# Leucyl-tRNA synthetase 2, mitochondrial (LARS2), Chlorocebus sabaeus

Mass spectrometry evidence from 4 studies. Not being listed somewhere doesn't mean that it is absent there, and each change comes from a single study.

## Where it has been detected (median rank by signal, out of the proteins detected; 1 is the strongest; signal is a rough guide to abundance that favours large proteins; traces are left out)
• Vero E6 cells (Chlorocebus sabaeus with Severe acute respiratory syndrome coronavirus 2) | no. 1400 of 4400 (3 studies, 1100 to 3400)
• COS-7 cells | no. 3000 of 7900 (1 study)
• Vero E6 cells | no. 2500 of 5100 (2 studies, 1500 to 3400)